Protein kinase domain-containing protein (hpo-11), Caenorhabditis elegans

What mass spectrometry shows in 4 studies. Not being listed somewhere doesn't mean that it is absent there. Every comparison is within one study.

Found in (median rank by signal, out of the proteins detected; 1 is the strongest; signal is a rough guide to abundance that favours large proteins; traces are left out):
  embryo | no. 1200 of 1900 (1 study)
  whole organism | no. 3000 of 5300 (1 study)
  whole animal | no. 3600 of 6000 (1 study)

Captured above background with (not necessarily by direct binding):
  antiserum co-immunoprecipitations from lysate of mixed-stage Caenorhabditis elegans worms | Sip1 pull-down vs pre-immune serum control, at 37 °C | quantified only in Sip1 37 °C (n=3)
  antiserum co-immunoprecipitations from lysate of mixed-stage Caenorhabditis elegans worms | Hsp16.2 pull-down vs pre-immune serum control, at 37 °C | quantified only in Hsp16.2 37 °C (n=3)